== FTN_0634 Oxidoreductase, short chain dehydrogenase/reductase family in Francisella tularensis [A0Q5L2] ==

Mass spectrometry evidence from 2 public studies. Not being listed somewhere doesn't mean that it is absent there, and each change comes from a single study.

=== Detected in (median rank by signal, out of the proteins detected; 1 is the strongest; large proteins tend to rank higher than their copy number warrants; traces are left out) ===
• cultured cells  #850 of 1300 (1 study)

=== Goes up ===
• lpxD1 null mutant vs wild type, both at 18 °C, in membrane-enriched fraction of Francisella tularensis subsp. novicida U112 cultures: 1.7× (n=3)
• lpxD1 null mutant vs wild type, both at 25 °C, in membrane-enriched fraction of Francisella tularensis subsp. novicida U112 cultures: 1.6× (n=3)